## Plasma proteome of young adults with and without type 1 diabetes

Venous blood plasma was collected from healthy volunteers and from people with type 1 diabetes, an autoimmune loss of insulin-producing beta cells. The people with diabetes were split by estimated glucose disposal rate, a clinical index of insulin resistance, into insulin-resistant and insulin-sensitive groups. Here all participants are considered together, giving a general picture of which proteins dominate plasma in this cohort.

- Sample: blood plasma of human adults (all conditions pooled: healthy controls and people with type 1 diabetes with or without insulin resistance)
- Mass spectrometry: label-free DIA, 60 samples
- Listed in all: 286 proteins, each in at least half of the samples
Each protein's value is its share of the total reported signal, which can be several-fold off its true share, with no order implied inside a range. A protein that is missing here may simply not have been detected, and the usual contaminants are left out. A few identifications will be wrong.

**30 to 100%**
gene_name	accession	protein_name
ALB	P02768	Albumin

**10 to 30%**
gene	accession	protein
IGHG4	P01861	Immunoglobulin heavy constant gamma 4

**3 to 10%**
gene_name	protein_id	protein_name
IGHG1	P01857	Immunoglobulin heavy constant gamma 1
IGHG2	P01859	Immunoglobulin heavy constant gamma 2
SERPINA1	P01009	Alpha-1-antitrypsin

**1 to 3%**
gene	accession	description
A2M	P01023	Alpha-2-macroglobulin
APOA1	P02647	Apolipoprotein A-I
C3	P01024	Complement C3
FGA	P02671	Fibrinogen alpha chain
FGG	P02679	Fibrinogen gamma chain
HP	P00738	Haptoglobin
IGHA1	P01876	Immunoglobulin heavy constant alpha 1
TF	P02787	Serotransferrin

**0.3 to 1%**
symbol	protein_id	protein
AHSG	P02765	Alpha-2-HS-glycoprotein
APOA2	P02652	Apolipoprotein A-II
APOC3	P02656	Apolipoprotein C-III
C4B	P0C0L5	Complement C4-B
CP	P00450	Ceruloplasmin
CRTAC1	Q9NQ79	Cartilage acidic protein 1
FGB	P02675	Fibrinogen beta chain
HBB	P68871	Hemoglobin subunit beta
IGHM	P01871	Immunoglobulin heavy constant mu
IGKV3-20	P01619	Immunoglobulin kappa variable 3-20
IGLC3	P0DOY3	Immunoglobulin lambda constant 3
ITIH4	Q14624	Inter-alpha-trypsin inhibitor heavy chain H4
KNG1	P01042	Kininogen-1
ORM1	P02763	Alpha-1-acid glycoprotein 1
TTR	P02766	Transthyretin

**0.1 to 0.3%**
gene	accession	protein
A1BG	P04217	Alpha-1B-glycoprotein
APOA4	P06727	Apolipoprotein A-IV
APOB	P04114	Apolipoprotein B-100
APOE	P02649	Apolipoprotein E
C1QC	P02747	Complement C1q subcomponent subunit C
C1S	P09871	Complement C1s subcomponent
CFB	P00751	Complement factor B
CFH	P08603	Complement factor H
CLU	P10909	Clusterin
GC	P02774	Vitamin D-binding protein
HPX	P02790	Hemopexin
HRG	P04196	Histidine-rich glycoprotein
IGHG3	P01860	Immunoglobulin heavy constant gamma 3
IGHV3-15	A0A0B4J1V0	Immunoglobulin heavy variable 3-15
IGHV3-49	A0A0A0MS15	Immunoglobulin heavy variable 3-49
IGHV3-7	P01780	Immunoglobulin heavy variable 3-7
IGKC	P01834	Immunoglobulin kappa constant
IGKV2D-30	A0A075B6S6	Immunoglobulin kappa variable 2D-30
IGKV3D-11/IGKV3-11	A0A0A0MRZ8	Immunoglobulin kappa variable 3D-11
IGLC7	A0M8Q6	Immunoglobulin lambda constant 7
IGLL5	B9A064	Immunoglobulin lambda-like polypeptide 5
IGLV1-47	P01700	Immunoglobulin lambda variable 1-47
IGLV7-46	A0A075B6I9	Immunoglobulin lambda variable 7-46
ITIH1	P19827	Inter-alpha-trypsin inhibitor heavy chain H1
ITIH2	P19823	Inter-alpha-trypsin inhibitor heavy chain H2
JCHAIN	P01591	Immunoglobulin J chain
ORM2	P19652	Alpha-1-acid glycoprotein 2
PLG	P00747	Plasminogen
SERPINA3	P01011	Alpha-1-antichymotrypsin
SERPINC1	P01008	Antithrombin-III
SERPING1	P05155	Plasma protease C1 inhibitor
VTN	P04004	Vitronectin

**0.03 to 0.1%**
gene	accession	description
A0A0G2JRQ6	A0A0G2JRQ6	Ig-like domain-containing protein
A0A0J9YY99	A0A0J9YY99	Ig-like domain-containing protein
AFM	P43652	Afamin
AGT	P01019	Angiotensinogen
AMBP	P02760	Protein AMBP
APOC1	P02654	Apolipoprotein C-I
APOC2	P02655	Apolipoprotein C-II
APOD	P05090	Apolipoprotein D
APOH	P02749	Beta-2-glycoprotein 1
APOL1	O14791	Apolipoprotein L1
APOM	O95445	Apolipoprotein M
C1QB	P02746	Complement C1q subcomponent subunit B
C4A	P0C0L4	Complement C4-A
C4BPA	P04003	C4b-binding protein alpha chain
C5	P01031	Complement C5
C9	P02748	Complement component C9
CD5L	O43866	CD5 antigen-like
CFI	P05156	Complement factor I
CPN2	P22792	Carboxypeptidase N subunit 2
F12	P00748	Coagulation factor XII
F2	P00734	Prothrombin
FN1	P02751	Fibronectin
GSN	P06396	Gelsolin
HBA1	P69905	Hemoglobin subunit alpha
HPR	P00739	Haptoglobin-related protein
IGHA2	P01877	Immunoglobulin heavy constant alpha 2
IGHV1OR15-1	A0A075B7D0	Immunoglobulin heavy variable 1/OR15-1 (non-functional)
IGHV3-64D	A0A0J9YX35	Immunoglobulin heavy variable 3-64D
IGHV3-74	A0A0B4J1X5	Immunoglobulin heavy variable 3-74
IGHV4-34	P06331	Immunoglobulin heavy variable 4-34
IGHV6-1	A0A0B4J1U7	Immunoglobulin heavy variable 6-1
IGKV1-5	P01602	Immunoglobulin kappa variable 1-5
IGKV1-6	A0A0C4DH72	Immunoglobulin kappa variable 1-6
IGKV2D-24	A0A075B6R9	Probable non-functional immunoglobulin kappa variable 2D-24
IGKV3D-15	A0A087WSY6	Immunoglobulin kappa variable 3D-15
IGKV3D-20	A0A0C4DH25	Immunoglobulin kappa variable 3D-20
IGKV4-1	P06312	Immunoglobulin kappa variable 4-1
IGLV2-11	P01706	Immunoglobulin lambda variable 2-11
KLKB1	P03952	Plasma kallikrein
LRG1	P02750	Leucine-rich alpha-2-glycoprotein
LUM	P51884	Lumican
PGLYRP2	Q96PD5	N-acetylmuramoyl-L-alanine amidase
PON3	Q15166	Serum paraoxonase/lactonase 3
PROS1	P07225	Vitamin K-dependent protein S
RBP4	P02753	Retinol-binding protein 4
SAA4	P35542	Serum amyloid A-4 protein
SERPINA4	P29622	Kallistatin
SERPINA6	P08185	Corticosteroid-binding globulin
SERPIND1	P05546	Heparin cofactor 2

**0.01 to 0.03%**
gene	protein_id	name
AZGP1	P25311	Zinc-alpha-2-glycoprotein
C1R	P00736	Complement C1r subcomponent
C2	P06681	Complement C2
C4BPB	P20851	C4b-binding protein beta chain
C6	P13671	Complement component C6
C7	P10643	Complement component C7
C8A	P07357	Complement component C8 alpha chain
C8B	P07358	Complement component C8 beta chain
C8G	P07360	Complement component C8 gamma chain
CPB2	Q96IY4	Carboxypeptidase B2
CPN1	P15169	Carboxypeptidase N catalytic chain
CST3	P01034	Cystatin-C
ECM1	Q16610	Extracellular matrix protein 1
F10	P00742	Coagulation factor X
F11	P03951	Coagulation factor XI
F13A1	P00488	Coagulation factor XIII A chain
F13B	P05160	Coagulation factor XIII B chain
FBLN1	P23142	Fibulin-1
FCN3	O75636	Ficolin-3
FETUB	Q9UGM5	Fetuin-B
GPLD1	P80108	Phosphatidylinositol-glycan-specific phospholipase D
GPX3	P22352	Glutathione peroxidase 3
HGFAC	Q04756	Hepatocyte growth factor activator serine protease
IGFALS	P35858	Insulin-like growth factor-binding protein complex acid labile subunit
IGFBP3	P17936	Insulin-like growth factor-binding protein 3
IGHV2-26	A0A0B4J1V2	Immunoglobulin heavy variable 2-26
IGHV2-70D	A0A0C4DH43	Immunoglobulin heavy variable 2-70D
IGHV3-43	A0A0B4J1X8	Immunoglobulin heavy variable 3-43
IGHV4-28	A0A0C4DH34	Immunoglobulin heavy variable 4-28
IGHV5-10-1	A0A0J9YXX1	Immunoglobulin heavy variable 5-10-1
IGHV5-51	A0A0C4DH38	Immunoglobulin heavy variable 5-51
IGKV1-12/IGKV1D-12	A0A0C4DH73	Immunoglobulin kappa variable 1-12
IGKV1-17	P01599	Immunoglobulin kappa variable 1-17
IGKV1-27	A0A075B6S5	Immunoglobulin kappa variable 1-27
IGKV1-8/IGKV1-9	A0A0C4DH67	Immunoglobulin kappa variable 1-8
IGKV6-21	A0A0C4DH24	Immunoglobulin kappa variable 6-21
IGLV1-40	P01703	Immunoglobulin lambda variable 1-40
IGLV1-51	P01701	Immunoglobulin lambda variable 1-51
IGLV3-10	A0A075B6K4	Immunoglobulin lambda variable 3-10
IGLV3-9	A0A075B6K5	Immunoglobulin lambda variable 3-9
IGLV8-61	A0A075B6I0	Immunoglobulin lambda variable 8-61
ITIH3	Q06033	Inter-alpha-trypsin inhibitor heavy chain H3
LCAT	P04180	Phosphatidylcholine-sterol acyltransferase
LPA	P08519	Apolipoprotein(a)
LYVE1	Q9Y5Y7	Lymphatic vessel endothelial hyaluronic acid receptor 1
PON1	P27169	Serum paraoxonase/arylesterase 1
PROZ	P22891	Vitamin K-dependent protein Z
SERPINA10	Q9UK55	Protein Z-dependent protease inhibitor
SERPINA5	P05154	Plasma serine protease inhibitor
SERPINA7	P05543	Thyroxine-binding globulin
SERPINF1	P36955	Pigment epithelium-derived factor
SERPINF2	P08697	Alpha-2-antiplasmin

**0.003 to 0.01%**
gene_name	accession	protein
ACTB/ACTG1	P60709	Actin, cytoplasmic 1
APMAP	Q9HDC9	Adipocyte plasma membrane-associated protein
APOC4	P55056	Apolipoprotein C-IV
APOF	Q13790	Apolipoprotein F
ATRN	O75882	Attractin
B2M	P61769	Beta-2-microglobulin
BCHE	P06276	Cholinesterase
C1RL	Q9NZP8	Complement C1r subcomponent-like protein
CDH5	P33151	Cadherin-5
CETP	P11597	Cholesteryl ester transfer protein
CFD	P00746	Complement factor D
CFHR1	Q03591	Complement factor H-related protein 1
CFHR4	Q92496	Complement factor H-related protein 4
CFHR5	Q9BXR6	Complement factor H-related protein 5
CLEC3B	P05452	Tetranectin
CNDP1	Q96KN2	Beta-Ala-His dipeptidase
COMP	P49747	Cartilage oligomeric matrix protein
F5	P12259	Coagulation factor V
F7	P08709	Coagulation factor VII
F9	P00740	Coagulation factor IX
FCGBP	Q9Y6R7	IgGFc-binding protein
GP1BA	P07359	Platelet glycoprotein Ib alpha chain
HABP2	Q14520	Factor VII-activating protease
IGHD	P01880	Immunoglobulin heavy constant delta
IGHV1-18	A0A0C4DH31	Immunoglobulin heavy variable 1-18
IGHV1-2	P23083	Immunoglobulin heavy variable 1-2
IGHV1-24	A0A0C4DH33	Immunoglobulin heavy variable 1-24
IGHV1-3	A0A0C4DH29	Immunoglobulin heavy variable 1-3
IGHV1-46	P01743	Immunoglobulin heavy variable 1-46
IGHV3-13	P01766	Immunoglobulin heavy variable 3-13
IGHV3-35	A0A0C4DH35	Probable non-functional immunoglobulin heavy variable 3-35
IGHV3-38	A0A0C4DH36	Probable non-functional immunoglobulin heavy variable 3-38
IGHV3-38-3	P0DTE1	Probable non-functional immunoglobulin heavy variable 3-38-3
IGHV3-9	P01782	Immunoglobulin heavy variable 3-9
IGHV4-4	A0A075B6R2	Immunoglobulin heavy variable 4-4
IGKJ1	A0A0A0MT89	Immunoglobulin kappa joining 1
IGKV1-16	P04430	Immunoglobulin kappa variable 1-16
IGKV2-40/IGKV2D-40	A0A087WW87	Immunoglobulin kappa variable 2-40
IGLV1-36	A0A0B4J1U3	Immunoglobulin lambda variable 1-36
IGLV2-18	A0A075B6J9	Immunoglobulin lambda variable 2-18
IGLV2-8	P01709	Immunoglobulin lambda variable 2-8
IGLV5-39	A0A0G2JS06	Immunoglobulin lambda variable 5-39
IGLV9-49	A0A0B4J1Y8	Immunoglobulin lambda variable 9-49
LBP	P18428	Lipopolysaccharide-binding protein
LGALS3BP	Q08380	Galectin-3-binding protein
LYZ	P61626	Lysozyme C
MASP2	O00187	Mannan-binding lectin serine protease 2
MBL2	P11226	Mannose-binding protein C
MST1	P26927	Hepatocyte growth factor-like protein
PCYOX1	Q9UHG3	Prenylcysteine oxidase 1
PI16	Q6UXB8	Peptidase inhibitor 16
PLTP	P55058	Phospholipid transfer protein
PRG4	Q92954	Proteoglycan 4
PROC	P04070	Vitamin K-dependent protein C
SAA2	P0DJI9	Serum amyloid A-2 protein
SELENOP	P49908	Selenoprotein P
SELL	P14151	L-selectin
SHBG	P04278	Sex hormone-binding globulin
TFRC	P02786	Transferrin receptor protein 1
TGFBI	Q15582	Transforming growth factor-beta-induced protein ig-h3
TNXB	P22105	Tenascin-X
VASN	Q6EMK4	Vasorin
VWF	P04275	von Willebrand factor

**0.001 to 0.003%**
gene_name	accession	protein_name
ALDOA	P04075	Fructose-bisphosphate aldolase A
APCS	P02743	Serum amyloid P-component
BTD	P43251	Biotinidase
CA1	P00915	Carbonic anhydrase 1
CAMP	P49913	Cathelicidin antimicrobial peptide
CD14	P08571	Monocyte differentiation antigen CD14
CHL1	O00533	Neural cell adhesion molecule L1-like protein
COLEC11	Q9BWP8	Collectin-11
DBH	P09172	Dopamine beta-hydroxylase
EFEMP1	Q12805	EGF-containing fibulin-like extracellular matrix protein 1
FCGR3A	P08637	Low affinity immunoglobulin gamma Fc region receptor III-A
FCN2	Q15485	Ficolin-2
GAPDH	P04406	Glyceraldehyde-3-phosphate dehydrogenase
HBD	P02042	Hemoglobin subunit delta
HSPA5	P11021	Endoplasmic reticulum chaperone BiP
IGHV1-69	P01742	Immunoglobulin heavy variable 1-69
IGHV2-5	P01817	Immunoglobulin heavy variable 2-5
IGHV3-64	A0A075B6Q5	Immunoglobulin heavy variable 3-64
IGKV1D-13/IGKV1-13	A0A0B4J2D9	Immunoglobulin kappa variable 1D-13
IGLL1	P15814	Immunoglobulin lambda-like polypeptide 1
IGLV2-14	P01704	Immunoglobulin lambda variable 2-14
IGLV3-19	P01714	Immunoglobulin lambda variable 3-19
IGLV7-43	P04211	Immunoglobulin lambda variable 7-43
IL1RAP	Q9NPH3	Interleukin-1 receptor accessory protein
LCP1	P13796	Plastin-2
LDHA	P00338	L-lactate dehydrogenase A chain
LDHB	P07195	L-lactate dehydrogenase B chain
LTF	P02788	Lactotransferrin
MASP1	P48740	Mannan-binding lectin serine protease 1
PRDX2	P32119	Peroxiredoxin-2
PROCR	Q9UNN8	Endothelial protein C receptor
PVR	P15151	Poliovirus receptor
PZP	P20742	Pregnancy zone protein
QSOX1	O00391	Sulfhydryl oxidase 1
SOD3	P08294	Extracellular superoxide dismutase [Cu-Zn]
SPP2	Q13103	Secreted phosphoprotein 24
VCAM1	P19320	Vascular cell adhesion protein 1

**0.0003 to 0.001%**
symbol	protein_id	description
ACTBL2	Q562R1	Beta-actin-like protein 2
ADAMTS13	Q76LX8	A disintegrin and metalloproteinase with thrombospondin motifs 13
CA2	P00918	Carbonic anhydrase 2
CDH13	P55290	Cadherin-13
COL6A1	P12109	Collagen alpha-1(VI) chain
COL6A3	P12111	Collagen alpha-3(VI) chain
CRISP3	P54108	Cysteine-rich secretory protein 3
CTSD	P07339	Cathepsin D
GLIPR2	Q9H4G4	Golgi-associated plant pathogenesis-related protein 1
HLA-B	P01889	HLA class I histocompatibility antigen, B alpha chain
HSP90B1	P14625	Endoplasmin
HSPG2	P98160	Basement membrane-specific heparan sulfate proteoglycan core protein
IGHV3OR15-7	A0A075B7D8	Immunoglobulin heavy variable 3/OR15-7 (pseudogene)
LILRA3	Q8N6C8	Leukocyte immunoglobulin-like receptor subfamily A member 3
MCAM	P43121	Cell surface glycoprotein MUC18
NID1	P14543	Nidogen-1
NRP1	O14786	Neuropilin-1
PIGR	P01833	Polymeric immunoglobulin receptor
PKM	P14618	Pyruvate kinase PKM
PLXDC2	Q6UX71	Plexin domain-containing protein 2
PTPRJ	Q12913	Receptor-type tyrosine-protein phosphatase eta
TLN1	Q9Y490	Talin-1

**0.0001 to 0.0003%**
symbol	accession	description
ANTXR1	Q9H6X2	Anthrax toxin receptor 1
FLNA	P21333	Filamin-A
LRP1	Q07954	Prolow-density lipoprotein receptor-related protein 1

Albumin ranks first, followed by immunoglobulin heavy chains, alpha-1-antitrypsin, transferrin, apolipoprotein A-I, haptoglobin, alpha-2-macroglobulin, complement C3 and the three fibrinogen chains. Immunoglobulin G4 ranks well above G1 and G2, which is unusual and may reflect peptides shared between subclasses. Hemoglobin chains and carbonic anhydrase 1 appear at low levels and most likely come from a small amount of red cell lysis during blood handling. Many immunoglobulin variable-region entries are listed separately because individual antibody gene segments can be told apart by their peptides.